PS 17:0_20:4

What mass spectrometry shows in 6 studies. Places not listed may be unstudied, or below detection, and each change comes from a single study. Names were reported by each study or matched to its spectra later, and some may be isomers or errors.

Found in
* liver (Mus musculus); 3 studies
* blood (Homo sapiens); 1 study
* kidney (Mus musculus); 1 study
* liver tumor (Mus musculus); 1 study
* bone marrow-derived macrophages (Mus musculus); 1 study

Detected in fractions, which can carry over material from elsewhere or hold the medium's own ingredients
* skeletal muscle, mitochondria (Mus musculus); 1 study

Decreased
* kidney of 8-10 week old male C57BL/6J mice; Fads2 knockout vs wild type: 1.9× (n=3)
* liver of 8-10 week old male C57BL/6J mice; Fads2 knockout vs wild type: 2.6× (n=3)